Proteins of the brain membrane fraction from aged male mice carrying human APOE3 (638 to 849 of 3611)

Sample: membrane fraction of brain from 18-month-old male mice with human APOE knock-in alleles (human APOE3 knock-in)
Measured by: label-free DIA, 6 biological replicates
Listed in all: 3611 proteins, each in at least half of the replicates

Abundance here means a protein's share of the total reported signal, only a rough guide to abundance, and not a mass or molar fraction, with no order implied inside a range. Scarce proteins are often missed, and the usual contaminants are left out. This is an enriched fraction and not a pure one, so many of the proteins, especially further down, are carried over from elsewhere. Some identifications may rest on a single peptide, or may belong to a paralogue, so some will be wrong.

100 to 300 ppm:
AP2-associated protein kinase 1 (Aak1): annotated in: cell membrane and membrane; Abl interactor 2 (Abi2): annotated in: cell projection and lamellipodium; Actin-binding LIM protein 2 (Ablim2): annotated in: cytoplasm; 3-ketoacyl-CoA thiolase, mitochondrial (Acaa2): annotated in: mitochondrion; ATP-citrate synthase (Acly): annotated in: cytoplasm and cytosol; Long-chain-fatty-acid--CoA ligase ACSBG1 (Acsbg1): annotated in: cytoplasm and cytoplasmic vesicle; Actin, alpha skeletal muscle (Acta1): annotated in: cytoplasm and cytoskeleton; Actin-related protein 10 (Actr10): annotated in: cytoplasm and cytoskeleton; Actin-related protein 3B (Actr3b): annotated in: cytoplasm and cytoskeleton; Adenylosuccinate synthetase isozyme 1 (Adss1): annotated in: cytoplasm and membrane; Mitochondrial inner membrane m-AAA protease component AFG3L2 (Afg3l2): annotated in: mitochondrion; Apoptosis-inducing factor 1, mitochondrial (Aifm1): annotated in: mitochondrion and cytoplasm; Ankyrin-3 (Ank3): annotated in: cytoplasm and cytoskeleton; Ankyrin repeat and sterile alpha motif domain-containing protein 1B (Anks1b): annotated in: cytoplasm and nucleus; Annexin A11 (Anxa11): annotated in: cytoplasm and melanosome.
Annexin A5 (Anxa5); Annexin A6 (Anxa6): annotated in: cytoplasm and melanosome; AP-1 complex subunit beta-1 (Ap1b1): annotated in: cytoplasmic vesicle and clathrin-coated vesicle membrane; Aquaporin-4 (Aqp4): annotated in: cell membrane and basolateral cell membrane; ADP-ribosylation factor 6 (Arf6): annotated in: cytoplasm and cytosol; Rho GTPase-activating protein 1 (Arhgap1): annotated in: cytoplasm; ADP-ribosylation factor-like protein 8B (Arl8b): annotated in: late endosome membrane and lysosome; ATPase family AAA domain-containing protein 3A (Atad3a): annotated in: mitochondrion; ATP synthase F(1) complex subunit epsilon, mitochondrial (Atp5f1e): annotated in: mitochondrion; Brevican core protein (Bcan): annotated in: secreted and extracellular space; Serine hydrolase BPHL (Bphl): annotated in: mitochondrion; Basigin (Bsg): annotated in: cell membrane and photoreceptor inner segment; Voltage-dependent calcium channel subunit alpha-2/delta-2 (Cacna2d2): annotated in: membrane; Cell adhesion molecule 1 (Cadm1): annotated in: cell membrane and synaptic cell membrane; Calcium-dependent secretion activator 1 (Cadps): annotated in: synapse and cytoplasmic vesicle.
Adenylyl cyclase-associated protein 1 (Cap1): annotated in: cell membrane; Adenylyl cyclase-associated protein 2 (Cap2): annotated in: cell membrane; Caskin-1 (Caskin1): annotated in: cytoplasm; Carbonyl reductase [NADPH] 1 (Cbr1): annotated in: cytoplasm; T-complex protein 1 subunit beta (Cct2): annotated in: cytoplasm; T-complex protein 1 subunit epsilon (Cct5): annotated in: cytoplasm and cytoskeleton; T-complex protein 1 subunit zeta (Cct6a): annotated in: cytoplasm; OX-2 membrane glycoprotein (Cd200): annotated in: cell membrane; Cadherin-13 (Cdh13): annotated in: cell membrane and cytoplasm; Cyclin-dependent kinase 1 (Cdk1): annotated in: nucleus and cytoplasm; Phosphatidate cytidylyltransferase 2 (Cds2): annotated in: endoplasmic reticulum; N-acylneuraminate cytidylyltransferase (Cmas): annotated in: nucleus; UMP-CMP kinase (Cmpk1): annotated in: nucleus and cytoplasm; Contactin-2 (Cntn2): annotated in: cell membrane; Contactin-associated protein-like 2 (Cntnap2): annotated in: membrane and cell projection.
Collagen alpha-1(I) chain (Col1a1): annotated in: secreted and extracellular space; Catechol O-methyltransferase domain-containing protein 1 (Comtd1): annotated in: membrane; Coronin-1C (Coro1c): annotated in: cell membrane and cell projection; Carnitine O-palmitoyltransferase 2, mitochondrial (Cpt2): annotated in: mitochondrion; Cysteine-rich protein 2 (Crip2); Chondroitin sulfate proteoglycan 5 (Cspg5): annotated in: cell membrane and synaptic cell membrane; C-terminal-binding protein 1 (Ctbp1): annotated in: cytoplasm and nucleus; Catenin beta-1 (Ctnnb1): annotated in: cytoplasm and nucleus; CYFIP-related Rac1 interactor B (Cyrib): annotated in: membrane and mitochondrion; Cytohesin-2 (Cyth2): annotated in: cell membrane and cytoplasm; Acyl-CoA-binding protein (Dbi): annotated in: endoplasmic reticulum and Golgi; Serine/threonine-protein kinase DCLK1 (Dclk1); Dynactin subunit 2 (Dctn2): annotated in: cytoplasm and cytoskeleton; N(G),N(G)-dimethylarginine dimethylaminohydrolase 1 (Ddah1); D-dopachrome decarboxylase (Ddt): annotated in: cytoplasm.
Desmin (Des): annotated in: cytoplasm and myofibril; ATP-dependent RNA helicase A (Dhx9): annotated in: nucleus and nucleoplasm; DnaJ homolog subfamily C member 5 (Dnajc5): annotated in: cytoplasm and cytosol; Auxilin (Dnajc6): annotated in: cytoplasmic vesicle and clathrin-coated vesicle; Inactive dipeptidyl peptidase 10 (Dpp10): annotated in: cell membrane; Dynein light chain roadblock-type 1 (Dynlrb1): annotated in: cytoplasm and cytoskeleton; Elongation factor 1-gamma (Eef1g); EH domain-containing protein 3 (Ehd3): annotated in: recycling endosome membrane and cell membrane; Eukaryotic translation initiation factor 4H (Eif4h): annotated in: cytoplasm and perinuclear region; ELAV-like protein 1 (Elavl1): annotated in: cytoplasm and nucleus; Beta-enolase (Eno3): annotated in: cytoplasm; Band 4.1-like protein 2 (Epb41l2): annotated in: cytoplasm and cytoskeleton; Oxaloacetate tautomerase Fahd2a, mitochondrial (Fahd2a): annotated in: mitochondrion; Protein FAM162A (Fam162a): annotated in: mitochondrion; F-box only protein 2 (Fbxo2): annotated in: cytoplasm and microsome membrane.
Mitochondrial fission 1 protein (Fis1): annotated in: mitochondrion and peroxisome; Flotillin-2 (Flot2): annotated in: cell membrane and membrane; Ferritin heavy chain (Fth1): annotated in: cytoplasm and cytoplasmic vesicle; FXYD domain-containing ion transport regulator 7 (Fxyd7): annotated in: cell membrane; Gamma-aminobutyric acid receptor subunit gamma-2 (Gabrg2): annotated in: postsynaptic cell membrane and cell membrane; Neutral alpha-glucosidase AB (Ganab): annotated in: endoplasmic reticulum and Golgi; Ganglioside-induced differentiation-associated protein 1-like 1 (Gdap1l1); Rab GDP dissociation inhibitor beta (Gdi2): annotated in: cytoplasm and membrane; ATPase GET3 (Get3): annotated in: cytoplasm and endoplasmic reticulum; Lactoylglutathione lyase (Glo1); Guanine nucleotide-binding protein G(s) subunit alpha isoforms XLas (Gnas): annotated in: cell membrane and apical cell membrane; Guanine nucleotide-binding protein subunit beta-4 (Gnb4); Guanine nucleotide-binding protein G(I)/G(S)/G(O) subunit gamma-3 (Gng3): annotated in: cell membrane; Metabotropic glycine receptor (Gpr158): annotated in: cell membrane and postsynaptic cell membrane; G protein-regulated inducer of neurite outgrowth 1 (Gprin1): annotated in: cell membrane and cell projection.
Glutamate receptor 1 (Gria1): annotated in: cell membrane and endoplasmic reticulum; Glutamate receptor ionotropic, NMDA 1 (Grin1): annotated in: cell membrane and postsynaptic cell membrane; Metabotropic glutamate receptor 2 (Grm2): annotated in: cell membrane and synapse; Potassium/sodium hyperpolarization-activated cyclic nucleotide-gated channel 2 (Hcn2): annotated in: cell membrane; Hepatoma-derived growth factor-related protein 3 (Hdgfl3): annotated in: nucleus; 3-hydroxyisobutyrate dehydrogenase, mitochondrial (Hibadh): annotated in: mitochondrion; Heterogeneous nuclear ribonucleoprotein A0 (Hnrnpa0): annotated in: nucleus; Heterogeneous nuclear ribonucleoprotein H (Hnrnph1): annotated in: nucleus and nucleoplasm; Heterogeneous nuclear ribonucleoprotein U-like protein 2 (Hnrnpul2): annotated in: nucleus; Homer protein homolog 1 (Homer1): annotated in: cytoplasm and postsynaptic density; Hippocalcin-like protein 1 (Hpcal1): annotated in: membrane; Very-long-chain 3-oxoacyl-CoA reductase (Hsd17b12): annotated in: endoplasmic reticulum; Hypoxia up-regulated protein 1 (Hyou1): annotated in: endoplasmic reticulum; Isocitrate dehydrogenase [NADP], mitochondrial (Idh2): annotated in: mitochondrion; Interleukin enhancer-binding factor 3 (Ilf3): annotated in: nucleus and nucleolus.
IQ motif and SEC7 domain-containing protein 1 (Iqsec1): annotated in: cytoplasm and nucleus; IQ motif and SEC7 domain-containing protein 2 (Iqsec2): annotated in: cytoplasm; Intersectin-1 (Itsn1): annotated in: endomembrane system and synapse; Junctional adhesion molecule C (Jam3): annotated in: cell membrane and cell junction; Voltage-gated potassium channel subunit beta-2 (Kcnab2): annotated in: cytoplasm and membrane; BTB/POZ domain-containing protein KCTD12 (Kctd12): annotated in: presynaptic cell membrane and postsynaptic cell membrane; KH domain-containing, RNA-binding, signal transduction-associated protein 1 (Khdrbs1): annotated in: nucleus and cytoplasm; Kinesin-like protein KIF2A (Kif2a): annotated in: cytoplasm and cytoskeleton; Protein lin-7 homolog A (Lin7a): annotated in: cell membrane and basolateral cell membrane; Lamin-B1 (Lmnb1): annotated in: nucleus; Lamin-B2 (Lmnb2): annotated in: nucleus; Lon protease homolog, mitochondrial (Lonp1): annotated in: mitochondrion; Core histone macro-H2A.2 (Macroh2a2): annotated in: nucleus and chromosome; Amine oxidase [flavin-containing] B (Maob): annotated in: mitochondrion; Microtubule-associated protein 1 light chain 3 alpha (Map1lc3a): annotated in: endomembrane system and cytoplasmic vesicle.
Microtubule-associated protein 4 (Map4): annotated in: cytoplasm and cytoskeleton; Mitogen-activated protein kinase 1 (Mapk1): annotated in: cytoplasm and cytoskeleton; Microtubule-associated protein RP/EB family member 3 (Mapre3): annotated in: cytoplasm and cytoskeleton; Calcium uniporter protein, mitochondrial (Mcu): annotated in: mitochondrion; Mitofusin-2 (Mfn2): annotated in: mitochondrion; Monoglyceride lipase (Mgll): annotated in: cytoplasm and cytosol; Macrophage migration inhibitory factor (Mif): annotated in: secreted and cytoplasm; Misshapen-like kinase 1 (Mink1): annotated in: cytoplasm and postsynaptic density; Cytochrome b (Mt-Cyb): annotated in: mitochondrion; Mitochondrial amidoxime reducing component 2 (Mtarc2): annotated in: mitochondrion and peroxisome; Metaxin-2 (Mtx2): annotated in: mitochondrion; Myb-binding protein 1A (Mybbp1a): annotated in: nucleus and nucleolus; Myosin-9 (Myh9): annotated in: cytoplasm and cytoskeleton; Unconventional myosin-XVIIIa (Myo18a): annotated in: Golgi and cytoplasm; Unconventional myosin-Id (Myo1d): annotated in: cytoplasm and perikaryon.
Neurocan core protein (Ncan): annotated in: secreted; Protein NDRG3 (Ndrg3); NADH dehydrogenase [ubiquinone] 1 alpha subcomplex subunit 3 (Ndufa3): annotated in: mitochondrion; Acyl carrier protein, mitochondrial (Ndufab1): annotated in: mitochondrion; NADH dehydrogenase [ubiquinone] 1 beta subcomplex subunit 7 (Ndufb7): annotated in: mitochondrion; NADH dehydrogenase [ubiquinone] flavoprotein 3, mitochondrial (Ndufv3): annotated in: mitochondrion; Neuroligin-3 (Nlgn3): annotated in: cell membrane and synapse; Nucleophosmin (Npm1): annotated in: nucleus and nucleolus; Neuronal pentraxin-1 (Nptx1): annotated in: secreted and cytoplasmic vesicle; Platelet-activating factor acetylhydrolase IB subunit beta (Pafah1b1): annotated in: cytoplasm and cytoskeleton; Poly(rC)-binding protein 2 (Pcbp2): annotated in: nucleus and cytoplasm; Propionyl-CoA carboxylase alpha chain, mitochondrial (Pcca): annotated in: mitochondrion; Prenylcysteine oxidase 1 (Pcyox1): annotated in: lysosome; cGMP-dependent 3',5'-cyclic phosphodiesterase (Pde2a): annotated in: cytoplasm and mitochondrion; Protein disulfide-isomerase A6 (Pdia6): annotated in: endoplasmic reticulum and cell membrane.
[Pyruvate dehydrogenase (acetyl-transferring)] kinase isozyme 3, mitochondrial (Pdk3): annotated in: mitochondrion; Profilin-1 (Pfn1): annotated in: cytoplasm and cytoskeleton; Phosphoglucomutase-1 (Pgm1): annotated in: cytoplasm; Phytanoyl-CoA hydroxylase-interacting protein-like (Phyhipl); Phosphatidylinositol 4-kinase alpha (Pi4ka): annotated in: cytoplasm and cell membrane; Phosphatidylinositol 5-phosphate 4-kinase type-2 beta (Pip4k2b): annotated in: endoplasmic reticulum and cell membrane; Phosphatidylinositol 4-phosphate 5-kinase type-1 gamma (Pip5k1c): annotated in: cell membrane and endomembrane system; Peptidyl-prolyl cis-trans isomerase B (Ppib): annotated in: endoplasmic reticulum and melanosome; Neurabin-2 (Ppp1r9b): annotated in: cytoplasm and cytoskeleton; Serine/threonine-protein phosphatase 2B catalytic subunit beta isoform (Ppp3cb): annotated in: cytoplasm; Calcineurin subunit B type 1 (Ppp3r1): annotated in: cytoplasm and cytosol; PRA1 family protein 2 (Praf2): annotated in: endosome membrane; cAMP-dependent protein kinase catalytic subunit beta (Prkacb): annotated in: cytoplasm and cell membrane; Protein kinase C beta type (Prkcb): annotated in: cytoplasm and nucleus; Receptor-type tyrosine-protein phosphatase S (Ptprs): annotated in: cell membrane and cell projection.
Ras-related protein Rab-18 (Rab18): annotated in: endoplasmic reticulum and Golgi; Ras-related protein Rab-31 (Rab31): annotated in: early endosome and Golgi; Ras-related protein Rab-37 (Rab37): annotated in: cytoplasmic vesicle and cell projection; Ras-related protein Rap-2c (Rap2c): annotated in: cytoplasm and recycling endosome membrane; Rho-related GTP-binding protein RhoB (Rhob): annotated in: late endosome membrane and cell membrane; 2-iminobutanoate/2-iminopropanoate deaminase (Rida): annotated in: cytoplasm and nucleus; Ribonuclease H2 subunit A (Rnaseh2a): annotated in: nucleus; Large ribosomal subunit protein eL22 (Rpl22): annotated in: cytoplasm; Large ribosomal subunit protein eL27 (Rpl27): annotated in: cytoplasm and cytosol; Large ribosomal subunit protein uL4 (Rpl4): annotated in: cytoplasm; Large ribosomal subunit protein eL6 (Rpl6): annotated in: cytoplasm and cytosol; Large ribosomal subunit protein eL8 (Rpl7a): annotated in: cytoplasm; Small ribosomal subunit protein eS10 (Rps10): annotated in: cytoplasm and nucleus; Small ribosomal subunit protein uS9 (Rps16): annotated in: cytoplasm and nucleus; Small ribosomal subunit protein uS13 (Rps18): annotated in: cytoplasm.
Small ribosomal subunit protein eS25 (Rps25): annotated in: cytoplasm; Small ribosomal subunit protein eS6 (Rps6): annotated in: cytoplasm and nucleus; Protein RUFY3 (Rufy3): annotated in: cytoplasm and endomembrane system; Phosphatidylinositol-3-phosphatase SAC1 (Sacm1l): annotated in: endoplasmic reticulum and Golgi; Scaffold attachment factor B1 (Safb): annotated in: nucleus; Secretory carrier-associated membrane protein 1 (Scamp1): annotated in: Golgi and recycling endosome membrane; Septin-9 (Septin9): annotated in: cytoplasm and cytoskeleton; SH3-containing GRB2-like protein 3-interacting protein 1 (Sgip1): annotated in: membrane and clathrin-coated pit; Endophilin-B2 (Sh3glb2): annotated in: cytoplasm; Neutral amino acid transporter A (Slc1a4): annotated in: membrane and melanosome; Sodium/potassium/calcium exchanger 2 (Slc24a2): annotated in: cell membrane; Sodium-coupled neutral amino acid transporter 3 (Slc38a3): annotated in: cell membrane and basolateral cell membrane; Sodium/calcium exchanger 1 (Slc8a1): annotated in: cell membrane; Small nuclear ribonucleoprotein Sm D3 (Snrpd3): annotated in: cytoplasm and cytosol; Small nuclear ribonucleoprotein E (Snrpe): annotated in: cytoplasm and cytosol.
Sorbin and SH3 domain-containing protein 1 (Sorbs1): annotated in: cell junction and adherens junction; Proto-oncogene tyrosine-protein kinase Src (Src): annotated in: cell membrane and mitochondrion; Syntaxin-7 (Stx7): annotated in: early endosome membrane; Syntaxin-binding protein 3 (Stxbp3): annotated in: cytoplasm and cytosol; Heterogeneous nuclear ribonucleoprotein Q (Syncrip): annotated in: nucleus and nucleoplasm; Synaptoporin (Synpr): annotated in: cytoplasmic vesicle and secretory vesicle; Synaptotagmin-7 (Syt7): annotated in: cell membrane and presynaptic cell membrane; T-complex protein 1 subunit alpha (Tcp1): annotated in: cytoplasm and cytosol; Very-long-chain enoyl-CoA reductase (Tecr): annotated in: endoplasmic reticulum; Mitochondrial import inner membrane translocase subunit Tim13 (Timm13): annotated in: mitochondrion; Talin-2 (Tln2): annotated in: cytoplasm and cell junction; Transmembrane protein 11, mitochondrial (Tmem11): annotated in: mitochondrion; Mitochondrial import receptor subunit TOM22 homolog (Tomm22): annotated in: mitochondrion; Tetraspanin-7 (Tspan7): annotated in: membrane; Ubiquitin carboxyl-terminal hydrolase 5 (Usp5): annotated in: cytoplasm and stress granule.
Vesicle-associated membrane protein 1 (Vamp1): annotated in: cytoplasmic vesicle and secretory vesicle; Vacuolar protein sorting-associated protein 35 (Vps35): annotated in: cytoplasm and membrane.